Title: St6galnac6 (Alpha-N-acetylgalactosaminide alpha-2,6-sialyltransferase 6) in Mus musculus

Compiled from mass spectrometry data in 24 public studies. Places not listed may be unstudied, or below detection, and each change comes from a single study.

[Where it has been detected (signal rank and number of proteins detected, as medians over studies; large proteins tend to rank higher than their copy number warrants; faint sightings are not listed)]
- intestinal epithelial cells: #380 of 7300 (1 study)
- distal colon: #390 of 6000 (1 study)
- proximal colon: #460 of 5900 (1 study)
- colon epithelial cells: #930 of 5800 (4 studies, 390 to 1500)
- colon (Mus musculus with Citrobacter rodentium): #1100 of 4700 (1 study)
- colon: #980 of 3400 (11 studies, middle half 900 to 1100)
- colon epithelium (Mus musculus with Citrobacter rodentium): #1500 of 6300 (1 study)
- intestinal crypts: #1300 of 4100 (1 study)
- large intestine: #1900 of 7300 (1 study)
- cecum: #2000 of 4200 (1 study)
- intestine: #4400 of 8000 (1 study)

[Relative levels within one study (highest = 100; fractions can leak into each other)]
- large intestine 100

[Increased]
- EpCAM+ colonic epithelial cells sorted from distal colon of C57BL/6 mice | wild-type C. rodentium-attached cells (6 dpi) vs uninfected | 1.6x (n=3)
- EpCAM+ colonic epithelial cells sorted from distal colon of C57BL/6 mice | CRM12 C. rodentium-attached cells (6 dpi) vs uninfected | 1.6x (n=3)
- intestinal crypts from 100-day-old Apc+/Min mice | Stard7 intestinal epithelial knockout vs Stard7 floxed control, in Apc+/Min mice | 1.9x (n=5)

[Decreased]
- isolated colonic epithelial cells of mice | epithelial Dhps deletion vs floxed control, both infected with Citrobacter rodentium | 1.5x (n=3)